mRNA cap guanine-N(7) methyltransferase (Rnmt), Mus musculus (entries 1 to 172 of 344)

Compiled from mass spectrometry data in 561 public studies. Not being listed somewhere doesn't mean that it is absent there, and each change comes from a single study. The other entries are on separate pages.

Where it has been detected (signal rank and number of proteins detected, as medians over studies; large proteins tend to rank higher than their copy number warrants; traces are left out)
  forebrain excitatory neurons: rank 430 of 4700 (1 study)
  cortical neurons (Mus musculus with West Nile virus): rank 500 of 4800 (1 study)
  E0771 cells: rank 640 of 6000 (1 study)
  KPK cells: rank 500 of 3700 (1 study)
  podocytes: rank 880 of 7400 (1 study)
  inhibitory forebrain neurons: rank 630 of 3800 (1 study)
  IMG microglial cells: rank 910 of 7700 (2 studies, 850 to 960)
  pancreatic cancer organoids: rank 770 of 5100 (1 study)
  pluripotent stem cells: rank 940 of 7000 (1 study)
  peritoneal mast cells: rank 780 of 4700 (1 study)
  retinal progenitor cells: rank 790 of 4700 (1 study)
  KP-1 cells: rank 690 of 3600 (1 study)
  naive CD8+ T cells: rank 790 of 4700 (2 studies, 730 to 850)
  ML-1 cells: rank 970 of 7000 (1 study)
  neuroblastoma tumor: rank 1100 of 8200 (2 studies, 950 to 1200)
  embryo head: rank 1000 of 7400 (1 study)
  Th2 cells: rank 1000 of 7200 (2 studies, 820 to 1200)
  neural progenitor cells: rank 860 of 4600 (2 studies, 840 to 870)
  lymph node T cells: rank 1100 of 7000 (1 study)
  B cells: rank 980 of 6000 (3 studies, 950 to 1100)
  thymus: rank 1100 of 7800 (3 studies, 1000 to 2400)
  lung fibroblasts: rank 1100 of 7100 (1 study)
  LLC cells: rank 950 of 5500 (1 study)
  blood progenitor cells: rank 1200 of 8300 (1 study)
  spleen B cells: rank 1000 of 5900 (2 studies)
  spleen T cells: rank 760 of 3300 (1 study)
  cancer-associated fibroblasts: rank 1000 of 5500 (1 study)
  midbrain: rank 980 of 5100 (1 study)
  preMegE bone marrow progenitors: rank 920 of 4200 (1 study)
  neocortex: rank 1000 of 5100 (1 study)
  embryonic cerebral cortex: rank 1100 of 6200 (2 studies, 1000 to 1300)
  neural retina: rank 1200 of 6200 (2 studies, 780 to 1500)
  BV-2 cells: rank 1100 of 6000 (5 studies, 870 to 1500)
  cortical neurons: rank 1100 of 5200 (8 studies, middle half 820 to 1600)
  cone photoreceptors: rank 500 of 1100 (1 study)
  natural killer cells: rank 1000 of 4600 (2 studies, 860 to 1200)
  bone marrow pro/pre-B cells: rank 980 of 4200 (1 study)
  MEF cells: rank 1100 of 5100 (1 study)
  spinal cord macrophages: rank 1400 of 8400 (1 study)
  CD8+ T cells: rank 1200 of 6500 (15 studies, middle half 890 to 1400)
  kidney medullary cells: rank 1000 of 4200 (1 study)
  dentate gyrus granule cell layer: rank 950 of 3700 (1 study)
  gastruloids: rank 1100 of 5000 (1 study)
  embryonic stem cells: rank 1100 of 4900 (26 studies, middle half 920 to 1400)
  brainstem: rank 1100 of 5000 (2 studies, 170 to 2100)
  CD4+ T cells: rank 1300 of 6100 (9 studies, middle half 1100 to 1400)
  hippocampal neurons: rank 1400 of 7300 (2 studies, 1300 to 1600)
  marginal zone B cells: rank 1200 of 4900 (1 study)
  splenic marginal zone B cells: rank 1200 of 4900 (1 study)
  AML cells: rank 1200 of 5600 (1 study)
  posterior presomitic mesoderm: rank 1400 of 7400 (1 study)
  C2C12 cells: rank 1300 of 6100 (2 studies, 990 to 1600)
  spinal cord neural stem cells: rank 1200 of 5400 (1 study)
  B16-F10 cells: rank 1400 of 7400 (1 study)
  BMA3.1A7 cells: rank 1200 of 5500 (1 study)
  primary neurons: rank 1600 of 9200 (1 study)
  T cells: rank 1200 of 5100 (4 studies, 1100 to 1300)
  pre-B cells: rank 930 of 3000 (2 studies, 880 to 970)
  iKras PDAC cells: rank 1200 of 5100 (1 study)
  head: rank 1300 of 5800 (1 study)
  CGR8 cells: rank 1300 of 6000 (1 study)
  somites: rank 1500 of 7500 (1 study)
  dorsal root ganglion: rank 1600 of 7900 (3 studies, 1400 to 2100)
  cytotoxic T cells: rank 1400 of 6600 (5 studies, 1400 to 1900)
  anterior presomitic mesoderm: rank 1500 of 7500 (1 study)
  prefrontal cortex: rank 1300 of 5600 (4 studies, 1100 to 2700)
  T-cell blasts: rank 1200 of 4100 (1 study)
  Hoxb8-FL cells: rank 920 of 2600 (1 study)
  tenocytes: rank 1400 of 6200 (1 study)
  preCFU-E bone marrow progenitors: rank 1200 of 4400 (1 study)
  leukemia stem cells: rank 1400 of 6100 (2 studies, 1000 to 1800)
  MH22a cells: rank 1500 of 6300 (1 study)
  immortalized bone marrow-derived macrophages: rank 1200 of 4400 (5 studies, 850 to 2600)
  hippocampal CA pyramidal cell layer: rank 1200 of 3800 (1 study)
  embryo: rank 1400 of 5400 (2 studies, 1300 to 1500)
  thalamus: rank 1800 of 8800 (1 study)
  muscle stem cells: rank 1500 of 5900 (2 studies, 1100 to 1900)
  forebrain: rank 1700 of 7600 (1 study)
  spermatogonia: rank 1500 of 5900 (2 studies, 1500 to 1600)
  NSC-34 cells: rank 1600 of 6300 (1 study)
  Ba/F3 cells: rank 1400 of 4900 (3 studies, 930 to 1600)
  peritoneal exudate cells: rank 1400 of 4700 (1 study)
  rod photoreceptors: rank 650 of 1100 (1 study)
  blastocyst: rank 1300 of 4300 (4 studies, 1000 to 1500)
  MII oocytes: rank 1400 of 5200 (3 studies, 1300 to 2200)
  spinal cord stem cell cultures: rank 1400 of 4900 (1 study)
  activated splenocytes: rank 1400 of 5000 (1 study)
  nucleus accumbens: rank 1500 of 5400 (1 study)
  mIMCD-3 cells: rank 1400 of 5100 (2 studies, 1400 to 1500)
  ovary: rank 1700 of 6900 (2 studies, 1400 to 2000)
  retina: rank 1100 of 3100 (15 studies, middle half 930 to 1300)
  hematopoietic progenitor cells: rank 1700 of 6600 (1 study)
  cortex: rank 1500 of 5400 (2 studies, 1200 to 1800)
  small cell lung cancer cells: rank 1600 of 5700 (1 study)
  cortical cultures (Mus musculus with Human alphaherpesvirus 1): rank 1300 of 4100 (1 study)
  cortical cultures: rank 1400 of 4200 (1 study)
  fibroblasts: rank 1700 of 6400 (2 studies, 1600 to 1700)
  RAW264.7 cells: rank 1500 of 5300 (3 studies, 1400 to 1600)
  bone marrow-derived macrophages: rank 1600 of 6200 (7 studies, 900 to 2700)
  spleen: rank 1700 of 6300 (12 studies, middle half 1500 to 1800)
  RIL-175 cells: rank 920 of 1900 (1 study)
  microglia: rank 1600 of 6000 (9 studies, middle half 1000 to 2000)
  kidney glomerulus: rank 2000 of 8800 (1 study)
  spermatocytes: rank 1800 of 7000 (1 study)
  mini-oocytes: rank 1700 of 6000 (1 study)
  pancreatic epithelial cells: rank 1600 of 5400 (1 study)
  peritoneal macrophages: rank 1800 of 6800 (1 study)
  mast cells: rank 1800 of 6600 (1 study)
  hepatoma cells: rank 2000 of 8600 (1 study)
  oocytes: rank 1300 of 3700 (3 studies, 1200 to 2300)
  Hoxb8 progenitor cells: rank 1500 of 4800 (1 study)
  lung tumor: rank 1500 of 4400 (1 study)
  RAW264.7 cells (Mus musculus with Streptococcus suis): rank 1200 of 2800 (1 study)
  activated T cells: rank 1100 of 2300 (1 study)
  glomeruli: rank 2200 of 9700 (1 study)
  LM3 cells: rank 1700 of 5800 (1 study)
  MutuDC cells: rank 1800 of 6400 (1 study)
  brain: rank 1700 of 5200 (38 studies, middle half 1300 to 2000)
  neural stem cells: rank 1500 of 4000 (3 studies, 900 to 1800)
  MIN6 cells: rank 1700 of 5600 (2 studies, 1600 to 1900)
  activated B cells: rank 2000 of 7800 (2 studies, 1300 to 2800)
  pancreatic cancer cells: rank 2000 of 7100 (1 study)
  lung adenocarcinoma cells: rank 1700 of 5500 (1 study)
  mammary tumor cells: rank 1200 of 2800 (2 studies, 1100 to 1400)
  embryonic fibroblasts: rank 1800 of 5900 (22 studies, middle half 1500 to 2200)
  ventral tegmental area: rank 1300 of 3200 (1 study)
  cultured microglia: rank 2000 of 7000 (1 study)
  hippocampus: rank 1600 of 4500 (32 studies, middle half 1400 to 2200)
  corpus callosum: rank 1700 of 5100 (2 studies, 1200 to 2200)
  round spermatids: rank 1900 of 6100 (2 studies, 1400 to 2300)
  Hepa 1-6 cells: rank 1900 of 6100 (2 studies, 1800 to 1900)
  immortalized macrophages: rank 1700 of 4900 (1 study)
  muscle satellite cells: rank 1200 of 2700 (1 study)
  Th17 cells: rank 1600 of 4600 (2 studies, 970 to 2300)
  morula: rank 1600 of 4300 (2 studies, 1300 to 1900)
  colon epithelial cells: rank 1800 of 5800 (4 studies, 1300 to 3200)
  C2C12 myotubes: rank 1800 of 5400 (2 studies, 1500 to 2100)
  LSK hematopoietic stem and progenitor cells: rank 970 of 1500 (1 study)
  cultured hippocampal neurons: rank 1700 of 4400 (1 study)
  intestinal organoids: rank 1800 of 5300 (2 studies, 1800 to 1900)
  Y1 cells: rank 1500 of 3400 (1 study)
  large intestine: rank 2100 of 7300 (1 study)
  lineage-negative bone marrow cells: rank 1600 of 4000 (1 study)
  paw skin: rank 2100 of 6900 (2 studies)
  pancreatic islets: rank 2100 of 7200 (4 studies, 1600 to 2600)
  cerebellum: rank 1900 of 5500 (9 studies, middle half 1500 to 2100)
  Pfa1 cells: rank 1600 of 4100 (1 study)
  Neuro-2a cells: rank 2100 of 6900 (3 studies, 1600 to 2200)
  hypothalamus: rank 2000 of 6200 (6 studies, 860 to 2200)
  late 1-cell embryo: rank 1900 of 5200 (2 studies, 1500 to 2300)
  N9 microglia: rank 2000 of 6300 (1 study)
  CLU177 cells: rank 1700 of 4100 (1 study)
  AML12 cells: rank 1700 of 4100 (3 studies, 1000 to 2200)
  brain endothelial cells: rank 2000 of 5500 (3 studies, 1700 to 2600)
  astrocytes: rank 2200 of 6800 (2 studies, 1500 to 2900)
  late 2-cell embryo: rank 1900 of 5200 (2 studies, 1500 to 2400)
  naive CD4+ T cells: rank 1600 of 3500 (4 studies, 750 to 2500)
  1-cell embryo: rank 1300 of 2500 (1 study)
  cerebral cortex: rank 1800 of 4800 (14 studies, middle half 1400 to 2200)
  skin fibroblasts: rank 2000 of 5400 (1 study)
  forearm bone: rank 2200 of 6400 (1 study)
  bone marrow: rank 2400 of 7600 (2 studies, 1800 to 2900)
  blood myeloid cells: rank 2100 of 6000 (1 study)
  lung neutrophils: rank 1700 of 4000 (2 studies)
  preosteoclasts: rank 2000 of 5600 (1 study)
  nucleus pulposus: rank 1800 of 4300 (1 study)
  NIH-3T3 cells: rank 2000 of 5300 (6 studies, 1400 to 2700)
  8-cell embryo: rank 1700 of 3900 (2 studies, 1300 to 2100)
  femur: rank 2200 of 6200 (1 study)
  2-cell embryo: rank 1300 of 2200 (1 study)
  J774A.1 cells: rank 2100 of 5900 (1 study)
  pericytes: rank 2000 of 5000 (1 study)